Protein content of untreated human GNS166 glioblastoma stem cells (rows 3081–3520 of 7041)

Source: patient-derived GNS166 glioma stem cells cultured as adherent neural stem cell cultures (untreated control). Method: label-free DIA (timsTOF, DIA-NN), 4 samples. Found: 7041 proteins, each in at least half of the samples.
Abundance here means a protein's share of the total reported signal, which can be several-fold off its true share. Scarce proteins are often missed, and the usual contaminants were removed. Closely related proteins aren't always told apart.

Gene name	Name	Amount (ppm)
LZTS1	Leucine zipper putative tumor suppressor 1	54
TRAFD1	TRAF-type zinc finger domain-containing protein 1	54
LIG1	DNA ligase 1	54
IRAK1	Interleukin-1 receptor-associated kinase 1	54
RAB5B	Ras-related protein Rab-5B	54
MINPP1	Multiple inositol polyphosphate phosphatase 1	54
LDLR	Low-density lipoprotein receptor	54
PREX1	Phosphatidylinositol 3,4,5-trisphosphate-dependent Rac exchanger 1 protein	54
ITGB8	Integrin beta-8	54
NUFIP2	FMR1-interacting protein NUFIP2	54
DIDO1	Death-inducer obliterator 1	54
POLR2C	DNA-directed RNA polymerase II subunit RPB3	54
DOCK1	Dedicator of cytokinesis protein 1	54
GRB10	Growth factor receptor-bound protein 10	54
SBF1	Myotubularin-related protein 5	54
UBE2L6	Ubiquitin/ISG15-conjugating enzyme E2 L6	54
CLASP2	CLIP-associating protein 2	54
ACAD9	Complex I assembly factor ACAD9, mitochondrial	54
NTRK3	NT-3 growth factor receptor	54
CDIPT	CDP-diacylglycerol--inositol 3-phosphatidyltransferase	54
NLE1	Notchless protein homolog 1	54
TFCP2	Alpha-globin transcription factor CP2	54
PPM1F	Protein phosphatase 1F	54
LZTFL1	Leucine zipper transcription factor-like protein 1	54
TMTC3	Protein O-mannosyl-transferase TMTC3	54
PDPR	Pyruvate dehydrogenase phosphatase regulatory subunit, mitochondrial	54
APOBEC3C	DNA dC->dU-editing enzyme APOBEC-3C	54
PARP4	Protein mono-ADP-ribosyltransferase PARP4	54
STRIP1	Striatin-interacting protein 1	54
SEPTIN10	Septin-10	53
TRIP10	Cdc42-interacting protein 4	53
RPL26L1	Ribosomal protein uL24-like	53
SPATS2L	SPATS2-like protein	53
IKBKB	Inhibitor of nuclear factor kappa-B kinase subunit beta	53
TOX4	TOX high mobility group box family member 4	53
DHX37	Probable ATP-dependent RNA helicase DHX37	53
MSTO1	Protein misato homolog 1	53
CDKN2AIP	CDKN2A-interacting protein	53
MPHOSPH10	U3 small nucleolar ribonucleoprotein protein MPP10	53
MGST3	Glutathione S-transferase 3, mitochondrial	53
FABP7	Fatty acid-binding protein, brain	53
FUNDC2	FUN14 domain-containing protein 2	53
TRMT61A	tRNA (adenine(58)-N(1))-methyltransferase catalytic subunit TRMT61A	53
RNMT	mRNA cap guanine-N(7) methyltransferase	53
RETSAT	All-trans-retinol 13,14-reductase	53
OGFOD3	2-oxoglutarate and iron-dependent oxygenase domain-containing protein 3	53
COL5A2	Collagen alpha-2(V) chain	53
DMXL1	DmX-like protein 1	53
TRAPPC5	Trafficking protein particle complex subunit 5	53
MRPL17	Large ribosomal subunit protein bL17m	53
LAMTOR2	Ragulator complex protein LAMTOR2	53
NIPBL	Nipped-B-like protein	53
FYTTD1	UAP56-interacting factor	53
POLE	DNA polymerase epsilon catalytic subunit A	53
PIN1	Peptidyl-prolyl cis-trans isomerase NIMA-interacting 1	53
TUBA1A	Tubulin alpha-1A chain	53
HPF1	Histone PARylation factor 1	53
GMPR	GMP reductase 1	53
SDCBP	Syntenin-1	53
MAP3K7	Mitogen-activated protein kinase kinase kinase 7	53
LRP8	Low-density lipoprotein receptor-related protein 8	53
ANKZF1	tRNA endonuclease ANKZF1	53
NUDCD1	NudC domain-containing protein 1	53
AKAP8L	A-kinase anchor protein 8-like	53
PLXNA1	Plexin-A1	53
ZNF428	Zinc finger protein 428	53
GPT2	Alanine aminotransferase 2	53
PPP4R3A	Serine/threonine-protein phosphatase 4 regulatory subunit 3A	53
IKBKG	NF-kappa-B essential modulator	53
NENF	Neudesin	53
MRPL49	Large ribosomal subunit protein mL49	53
RBM27	RNA-binding protein 27	53
ATP2C1	Calcium-transporting ATPase type 2C member 1	53
DDX20	Probable ATP-dependent RNA helicase DDX20	53
PTMA	Prothymosin alpha	52
POLR2E	DNA-directed RNA polymerases I, II, and III subunit RPABC1	52
HSD17B11	Estradiol 17-beta-dehydrogenase 11	52
MRPS18C	Small ribosomal subunit protein bS18m	52
SLTM	SAFB-like transcription modulator	52
PEG10	Retrotransposon-derived protein PEG10	52
CAMSAP2	Calmodulin-regulated spectrin-associated protein 2	52
LRCH1	Leucine-rich repeat and calponin homology domain-containing protein 1	52
TRIM26	Tripartite motif-containing protein 26	52
SMARCE1	SWI/SNF-related matrix-associated actin-dependent regulator of chromatin subfamily E member 1	52
ADD3	Gamma-adducin	52
CHLSN	Protein cholesin	52
YIPF4	Protein YIPF4	52
CXorf38	Uncharacterized protein CXorf38	52
KDSR	3-ketodihydrosphingosine reductase	52
TRAF2	TNF receptor-associated factor 2	52
YEATS2	YEATS domain-containing protein 2	52
KPNA1	Importin subunit alpha-5	52
NRP2	Neuropilin-2	52
FUCA2	Plasma alpha-L-fucosidase	52
STOM	Stomatin	52
DNAJC2	DnaJ homolog subfamily C member 2	52
SLC25A33	Solute carrier family 25 member 33	52
RAP2B	Ras-related protein Rap-2b	52
ARIH2	E3 ubiquitin-protein ligase ARIH2	52
MTX1	Metaxin-1	52
YIF1B	Protein YIF1B	52
LARP7	La-related protein 7	52
FIBP	Acidic fibroblast growth factor intracellular-binding protein	52
POLR1G	DNA-directed RNA polymerase I subunit RPA34	52
NUP35	Nucleoporin NUP35	52
CARHSP1	Calcium-regulated heat-stable protein 1	52
NAA35	N-alpha-acetyltransferase 35, NatC auxiliary subunit	52
MED17	Mediator of RNA polymerase II transcription subunit 17	52
IFIT5	Interferon-induced protein with tetratricopeptide repeats 5	52
LTN1	E3 ubiquitin-protein ligase listerin	52
CBS	Cystathionine beta-synthase	52
GOLGB1	Golgin subfamily B member 1	52
IFIH1	Interferon-induced helicase C domain-containing protein 1	52
DYNLRB1	Dynein light chain roadblock-type 1	52
STEAP3	Metalloreductase STEAP3	52
CENPA	Histone H3-like centromeric protein A	52
SPC25	Kinetochore protein Spc25	52
AKAP8	A-kinase anchor protein 8	52
SEPHS1	Selenide, water dikinase 1	52
ZMYND8	MYND-type zinc finger-containing chromatin reader ZMYND8	52
GCDH	Glutaryl-CoA dehydrogenase, mitochondrial	52
LSM14B	Protein LSM14 homolog B	52
CNN1	Calponin-1	52
PPP1R8	Nuclear inhibitor of protein phosphatase 1	51
SLK	STE20-like serine/threonine-protein kinase	51
ZNF143	Zinc finger protein 143	51
FKBP2	Peptidyl-prolyl cis-trans isomerase FKBP2	51
CEBPZ	CCAAT/enhancer-binding protein zeta	51
AGPAT1	1-acyl-sn-glycerol-3-phosphate acyltransferase alpha	51
MBD3	Methyl-CpG-binding domain protein 3	51
QSOX2	Sulfhydryl oxidase 2	51
UBE2T	Ubiquitin-conjugating enzyme E2 T	51
BANF1	Barrier-to-autointegration factor	51
GHDC	GH3 domain-containing protein	51
CD320	CD320 antigen	51
DDAH2	Putative hydrolase DDAH2	51
DIAPH3	Protein diaphanous homolog 3	51
ADPGK	ADP-dependent glucokinase	51
TOLLIP	Toll-interacting protein	51
ALAS1	5-aminolevulinate synthase, non-specific, mitochondrial	51
WIPF2	WAS/WASL-interacting protein family member 2	51
UBASH3B	Ubiquitin-associated and SH3 domain-containing protein B	51
PPCS	Phosphopantothenate--cysteine ligase	51
CTTNBP2NL	CTTNBP2 N-terminal-like protein	51
NUDT9	ADP-ribose pyrophosphatase, mitochondrial	51
MIPEP	Mitochondrial intermediate peptidase	51
WDFY3	WD repeat and FYVE domain-containing protein 3	51
GOLM2	Protein GOLM2	51
DNAJB4	DnaJ homolog subfamily B member 4	51
ATRIP	ATR-interacting protein	51
SEL1L	Protein sel-1 homolog 1	51
HMCES	Abasic site processing protein HMCES	51
HPSE	Heparanase	51
PPP1R9B	Neurabin-2	51
SMPD1	Sphingomyelin phosphodiesterase	51
EI24	Etoposide-induced protein 2.4 homolog	51
PFKFB3	6-phosphofructo-2-kinase/fructose-2,6-bisphosphatase 3	51
IL1RAP	Interleukin-1 receptor accessory protein	51
PHLDA1	Pleckstrin homology-like domain family A member 1	51
NDUFB9	NADH dehydrogenase [ubiquinone] 1 beta subcomplex subunit 9	51
SLC20A2	Sodium-dependent phosphate transporter 2	51
AIDA	Axin interactor, dorsalization-associated protein	51
RNF14	E3 ubiquitin-protein ligase RNF14	51
KCTD4	BTB/POZ domain-containing protein KCTD4	51
EHMT2	Histone-lysine N-methyltransferase EHMT2	51
ZDHHC20	Palmitoyltransferase ZDHHC20	51
NDUFS8	NADH dehydrogenase [ubiquinone] iron-sulfur protein 8, mitochondrial	51
KIF1B	Kinesin-like protein KIF1B	51
GPM6A	Neuronal membrane glycoprotein M6-a	51
GSDME	Gasdermin-E	51
TNIK	TRAF2 and NCK-interacting protein kinase	51
CNOT10	CCR4-NOT transcription complex subunit 10	50
COIL	Coilin	50
AKT1	RAC-alpha serine/threonine-protein kinase	50
GRIPAP1	GRIP1-associated protein 1	50
TMEM65	Transmembrane protein 65	50
CARD19	Caspase recruitment domain-containing protein 19	50
RELA	Transcription factor p65	50
RDH14	Retinol dehydrogenase 14	50
PLPP3	Phospholipid phosphatase 3	50
RCN2	Reticulocalbin-2	50
YTHDC2	3'-5' RNA helicase YTHDC2	50
ADO	2-aminoethanethiol dioxygenase	50
APIP	Methylthioribulose-1-phosphate dehydratase	50
OTUD4	OTU domain-containing protein 4	50
FAR1	Fatty acyl-CoA reductase 1	50
FPGS	Folylpolyglutamate synthase, mitochondrial	50
CAPN7	Calpain-7	50
NUDT2	Bis(5'-nucleosyl)-tetraphosphatase [asymmetrical]	50
WIZ	Protein Wiz	50
RNF213	E3 ubiquitin-protein ligase RNF213	50
PYCR3	Pyrroline-5-carboxylate reductase 3	50
LRRC57	Leucine-rich repeat-containing protein 57	50
VPS41	Vacuolar protein sorting-associated protein 41 homolog	50
PNPO	Pyridoxine-5'-phosphate oxidase	50
NOP9	Nucleolar protein 9	50
MET	Hepatocyte growth factor receptor	50
TMEM160	Transmembrane protein 160	50
PPP1CC	Serine/threonine-protein phosphatase PP1-gamma catalytic subunit	50
STBD1	Starch-binding domain-containing protein 1	50
MTMR9	Myotubularin-related protein 9	50
MRPL2	Large ribosomal subunit protein uL2m	50
PEX6	Peroxisomal ATPase PEX6	50
CUL4A	Cullin-4A	50
FKBP1A	Peptidyl-prolyl cis-trans isomerase FKBP1A	50
RPS6KA1	Ribosomal protein S6 kinase alpha-1	50
UBE2C	Ubiquitin-conjugating enzyme E2 C	50
WDR91	WD repeat-containing protein 91	50
NUP85	Nuclear pore complex protein Nup85	50
CYB5A	Cytochrome b5	50
IRF3	Interferon regulatory factor 3	50
ZFP36L2	mRNA decay activator protein ZFP36L2	50
FADS1	Acyl-CoA (8-3)-desaturase	49
ALG6	Dolichyl pyrophosphate Man9GlcNAc2 alpha-1,3-glucosyltransferase	49
MARK3	MAP/microtubule affinity-regulating kinase 3	49
VPS51	Vacuolar protein sorting-associated protein 51 homolog	49
IL13RA2	Interleukin-13 receptor subunit alpha-2	49
CACNA2D1	Voltage-dependent calcium channel subunit alpha-2/delta-1	49
PAK1IP1	p21-activated protein kinase-interacting protein 1	49
USP24	Ubiquitin carboxyl-terminal hydrolase 24	49
SF3B4	Splicing factor 3B subunit 4	49
DGUOK	Deoxyguanosine kinase, mitochondrial	49
GPCPD1	Glycerophosphocholine phosphodiesterase GPCPD1	49
GPD1L	Glycerol-3-phosphate dehydrogenase 1-like protein	49
ABCC4	ATP-binding cassette sub-family C member 4	49
SELENON	Selenoprotein N	49
APOL2	Apolipoprotein L2	49
UBAP2	Ubiquitin-associated protein 2	49
HSDL1	Inactive hydroxysteroid dehydrogenase-like protein 1	49
WDHD1	WD repeat and HMG-box DNA-binding protein 1	49
MTMR6	Phosphatidylinositol-3,5-bisphosphate 3-phosphatase MTMR6	49
SNRPF	Small nuclear ribonucleoprotein F	49
CHD8	Chromodomain-helicase-DNA-binding protein 8	49
APP	Amyloid-beta precursor protein	49
POLR1F	DNA-directed RNA polymerase I subunit RPA43	49
CPSF4	Cleavage and polyadenylation specificity factor subunit 4	49
PPWD1	Peptidylprolyl isomerase domain and WD repeat-containing protein 1	49
CC2D1B	Coiled-coil and C2 domain-containing protein 1B	49
AGO2	Protein argonaute-2	49
MLLT1	Protein ENL	49
AASS	Alpha-aminoadipic semialdehyde synthase, mitochondrial	49
MEAK7	MTOR-associated protein MEAK7	49
CNPY3	Protein canopy homolog 3	49
UXT	Protein UXT	49
IQGAP2	Ras GTPase-activating-like protein IQGAP2	49
ARMC1	Armadillo repeat-containing protein 1	49
MEMO1	Protein MEMO1	49
ARFGAP2	ADP-ribosylation factor GTPase-activating protein 2	49
RAB3GAP1	Rab3 GTPase-activating protein catalytic subunit	49
EP300	Histone acetyltransferase p300	49
QSER1	Glutamine and serine-rich protein 1	49
KCNMA1	Calcium-activated potassium channel subunit alpha-1	49
KIAA2013	Uncharacterized protein KIAA2013	49
CRYL1	Lambda-crystallin homolog	49
CEP55	Centrosomal protein of 55 kDa	49
SMG8	Nonsense-mediated mRNA decay factor SMG8	49
KIF20A	Kinesin-like protein KIF20A	49
MED30	Mediator of RNA polymerase II transcription subunit 30	49
GPHN	Gephyrin	49
AGA	N(4)-(beta-N-acetylglucosaminyl)-L-asparaginase	49
UBLCP1	Ubiquitin-like domain-containing CTD phosphatase 1	49
EDEM3	ER degradation-enhancing alpha-mannosidase-like protein 3	49
SLX9	Ribosome biogenesis protein SLX9 homolog	49
SRGAP2	SLIT-ROBO Rho GTPase-activating protein 2	49
NAB1	NGFI-A-binding protein 1	48
PTPRF	Receptor-type tyrosine-protein phosphatase F	48
ITSN1	Intersectin-1	48
ACADSB	Short/branched chain specific acyl-CoA dehydrogenase, mitochondrial	48
GOLGA4	Golgin subfamily A member 4	48
YLPM1	YLP motif-containing protein 1	48
PRC1	Protein regulator of cytokinesis 1	48
B4GALT1	Beta-1,4-galactosyltransferase 1	48
NCOA5	Nuclear receptor coactivator 5	48
HERC5	E3 ISG15--protein ligase HERC5	48
ZNF286A	Zinc finger protein 286A	48
AFF4	AF4/FMR2 family member 4	48
FAHD1	Oxaloacetate tautomerase FAHD1, mitochondrial	48
ARRB2	Beta-arrestin-2	48
WDR74	WD repeat-containing protein 74	48
RRP15	RRP15-like protein	48
TOR1B	Torsin-1B	48
ELMO2	Engulfment and cell motility protein 2	48
MPZL1	Myelin protein zero-like protein 1	48
USP32	Ubiquitin carboxyl-terminal hydrolase 32	48
CCP110	Centriolar coiled-coil protein of 110 kDa	48
VPS35L	VPS35 endosomal protein-sorting factor-like	48
UBE2S	Ubiquitin-conjugating enzyme E2 S	48
HACL1	2-hydroxyacyl-CoA lyase 1	48
PPM1E	Protein phosphatase 1E	48
ZRSR2	U2 small nuclear ribonucleoprotein auxiliary factor 35 kDa subunit-related protein 2	48
MAN2A2	Alpha-mannosidase 2x	48
POLD2	DNA polymerase delta subunit 2	48
JUN	Transcription factor Jun	48
XPC	DNA repair protein complementing XP-C cells	48
TRIP12	E3 ubiquitin-protein ligase TRIP12	48
ANKS1A	Ankyrin repeat and SAM domain-containing protein 1A	48
MDN1	Midasin	48
TMEM11	Transmembrane protein 11, mitochondrial	48
EHBP1	EH domain-binding protein 1	48
GABARAPL2	Gamma-aminobutyric acid receptor-associated protein-like 2	48
TANC1	Protein TANC1	48
MRPL35	Large ribosomal subunit protein bL35m	48
DGCR8	Microprocessor complex subunit DGCR8	48
LSG1	Large subunit GTPase 1 homolog	48
POFUT2	GDP-fucose protein O-fucosyltransferase 2	48
CTR9	RNA polymerase-associated protein CTR9 homolog	48
AHNAK2	Protein AHNAK2	47
RELCH	RAB11-binding protein RELCH	47
GTPBP6	Putative GTP-binding protein 6	47
TRIM16	Tripartite motif-containing protein 16	47
PTPN9	Tyrosine-protein phosphatase non-receptor type 9	47
RABIF	Guanine nucleotide exchange factor MSS4	47
SFXN4	Sideroflexin-4	47
HEXIM1	Protein HEXIM1	47
TCF25	Ribosome quality control complex subunit TCF25	47
PHF2	Lysine-specific demethylase PHF2	47
KDM2A	Lysine-specific demethylase 2A	47
CSNK1G3	Casein kinase I isoform gamma-3	47
TXNRD2	Thioredoxin reductase 2, mitochondrial	47
SLC37A4	Glucose-6-phosphate exchanger SLC37A4	47
GATD1	Glutamine amidotransferase-like class 1 domain-containing protein 1	47
FECH	Ferrochelatase, mitochondrial	47
PEX16	Peroxisomal membrane protein PEX16	47
GSPT2	Eukaryotic peptide chain release factor GTP-binding subunit ERF3B	47
SLMAP	Sarcolemmal membrane-associated protein	47
FIS1	Mitochondrial fission 1 protein	47
PTRH1	Peptidyl-tRNA hydrolase	47
RRP8	Ribosomal RNA-processing protein 8	47
ALDH3A1	Aldehyde dehydrogenase, dimeric NADP-preferring	47
CCN2	CCN family member 2	47
CCDC88A	Girdin	47
NRAS	GTPase NRas	47
EXOC6B	Exocyst complex component 6B	47
CAMLG	Guided entry of tail-anchored proteins factor CAMLG	47
AURKA	Aurora kinase A	47
CDC42BPB	Serine/threonine-protein kinase MRCK beta	47
PTPN12	Tyrosine-protein phosphatase non-receptor type 12	47
PHF5A	PHD finger-like domain-containing protein 5A	47
PPAN	Suppressor of SWI4 1 homolog	47
WBP4	WW domain-binding protein 4	47
RPAP3	RNA polymerase II-associated protein 3	47
PSMD10	26S proteasome non-ATPase regulatory subunit 10	47
NCAM1	Neural cell adhesion molecule 1	47
TRAPPC4	Trafficking protein particle complex subunit 4	47
SNX21	Sorting nexin-21	47
PFDN1	Prefoldin subunit 1	47
SLC25A25	Mitochondrial adenyl nucleotide antiporter SLC25A25	47
STX5	Syntaxin-5	47
PTPN2	Tyrosine-protein phosphatase non-receptor type 2	47
SLC27A1	Long-chain fatty acid transport protein 1	47
JUP	Junction plakoglobin	47
RNF113A	E3 ubiquitin-protein ligase RNF113A	47
SCFD2	Sec1 family domain-containing protein 2	47
RAC3	Ras-related C3 botulinum toxin substrate 3	47
COMMD9	COMM domain-containing protein 9	47
MAK16	Protein MAK16 homolog	47
RBM15	RNA-binding protein 15	47
SPAG5	Sperm-associated antigen 5	47
HK2	Hexokinase-2	47
INTS14	Integrator complex subunit 14	47
HELZ2	3'-5' exoribonuclease HELZ2	47
MICAL3	[F-actin]-monooxygenase MICAL3	47
FTSJ3	pre-rRNA 2'-O-ribose RNA methyltransferase FTSJ3	47
SLC6A6	Sodium- and chloride-dependent taurine transporter	47
UHRF2	E3 ubiquitin-protein ligase UHRF2	47
RRAS	Ras-related protein R-Ras	47
NDUFB6	NADH dehydrogenase [ubiquinone] 1 beta subcomplex subunit 6	47
ZC3H13	Zinc finger CCCH domain-containing protein 13	47
HIBCH	3-hydroxyisobutyryl-CoA hydrolase, mitochondrial	47
ALAD	Delta-aminolevulinic acid dehydratase	46
PPP2R1B	Serine/threonine-protein phosphatase 2A 65 kDa regulatory subunit A beta isoform	46
SUMO1	Small ubiquitin-related modifier 1	46
NBAS	NBAS subunit of NRZ tethering complex	46
MCM3AP	Germinal-center associated nuclear protein	46
MVB12A	Multivesicular body subunit 12A	46
DMAP1	DNA methyltransferase 1-associated protein 1	46
SSX2IP	Afadin- and alpha-actinin-binding protein	46
SLC30A9	Proton-coupled zinc antiporter SLC30A9, mitochondrial	46
GTPBP2	GTP-binding protein 2	46
RNF123	E3 ubiquitin-protein ligase RNF123	46
MCUB	Calcium uniporter regulatory subunit MCUb, mitochondrial	46
NHP2	H/ACA ribonucleoprotein complex subunit 2	46
UTP11	Probable U3 small nucleolar RNA-associated protein 11	46
ATL1	Atlastin-1	46
GALM	Galactose mutarotase	46
MEA1	Male-enhanced antigen 1	46
FN3KRP	Ketosamine-3-kinase	46
RIPOR2	Rho family-interacting cell polarization regulator 2	46
DNAJC3	DnaJ homolog subfamily C member 3	46
MAN1B1	Endoplasmic reticulum mannosyl-oligosaccharide 1,2-alpha-mannosidase	46
SNX17	Sorting nexin-17	46
ARAP3	Arf-GAP with Rho-GAP domain, ANK repeat and PH domain-containing protein 3	46
ITPK1	Inositol-tetrakisphosphate 1-kinase	46
KLC2	Kinesin light chain 2	46
NCAPG2	Condensin-2 complex subunit G2	46
CENPU	Centromere protein U	46
PHACTR4	Phosphatase and actin regulator 4	46
RXRB	Retinoic acid receptor RXR-beta	46
STAU2	Double-stranded RNA-binding protein Staufen homolog 2	46
YRDC	Threonylcarbamoyl-AMP synthase	46
SLC44A1	Choline transporter-like protein 1	46
CHMP7	Charged multivesicular body protein 7	46
TRMT1	tRNA (guanine(26)-N(2))-dimethyltransferase	46
IQCJ-SCHIP1/SCHIP1	IQCJ-SCHIP1 readthrough transcript protein	46
PUS7	Pseudouridylate synthase 7 homolog	46
CCDC6	Coiled-coil domain-containing protein 6	46
PITPNA	Phosphatidylinositol transfer protein alpha isoform	46
PHF1	PHD finger protein 1	46
CTBP2	C-terminal-binding protein 2	46
TLK2	Serine/threonine-protein kinase tousled-like 2	46
DOCK9	Dedicator of cytokinesis protein 9	46
MECP2	Methyl-CpG-binding protein 2	46
DHX8	ATP-dependent RNA helicase DHX8	46
SPART	Spartin	46
SUGP1	SURP and G-patch domain-containing protein 1	45
ASCC1	Activating signal cointegrator 1 complex subunit 1	45
TVP23C/TVP23B	Golgi apparatus membrane protein TVP23 homolog C	45
FKBP9	Peptidyl-prolyl cis-trans isomerase FKBP9	45
H6PD	GDH/6PGL endoplasmic bifunctional protein	45
RIOK1	Serine/threonine-protein kinase RIO1	45
SF3B5	Splicing factor 3B subunit 5	45
NCK1	SH2/SH3 adapter protein NCK1	45
ADGRE5	Adhesion G protein-coupled receptor E5	45
CYP27A1	Sterol 26-hydroxylase, mitochondrial	45
COX20	Cytochrome c oxidase assembly protein COX20, mitochondrial	45
GTF3C1	General transcription factor 3C polypeptide 1	45
WASL	Actin nucleation-promoting factor WASL	45
VPS13C	Intermembrane lipid transfer protein VPS13C	45
OTUD7B	OTU domain-containing protein 7B	45
TMED1	Transmembrane emp24 domain-containing protein 1	45
NOCT	Nocturnin	45
NDUFB5	NADH dehydrogenase [ubiquinone] 1 beta subcomplex subunit 5, mitochondrial	45
PIP4K2C	Phosphatidylinositol 5-phosphate 4-kinase type-2 gamma	45
GALNT5	Polypeptide N-acetylgalactosaminyltransferase 5	45
PTCD1	Pentatricopeptide repeat-containing protein 1, mitochondrial	45
WDR54	WD repeat-containing protein 54	45
NOL6	Nucleolar protein 6	45
FBLIM1	Filamin-binding LIM protein 1	45
TRAPPC11	Trafficking protein particle complex subunit 11	45
TRIM32	E3 ubiquitin-protein ligase TRIM32	45